Title: Cryptococcus neoformans ADE16, Bifunctional purine biosynthesis protein ADE16

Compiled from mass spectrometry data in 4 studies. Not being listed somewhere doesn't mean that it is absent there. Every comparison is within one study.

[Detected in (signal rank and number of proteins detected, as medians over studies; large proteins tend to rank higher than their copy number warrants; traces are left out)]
• cultured cells | no. 130 of 2700 (3 studies, 97 to 300)

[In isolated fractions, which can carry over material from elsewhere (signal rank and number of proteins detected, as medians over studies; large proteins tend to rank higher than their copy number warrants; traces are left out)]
• cultured cells, cytoplasm | no. 66 of 820 (1 study)

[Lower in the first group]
• DMEM at 37°C and 5% CO2 vs YPD at 30°C, wild type [Cryptococcus neoformans KN99 cells]: 1.7× (n=4)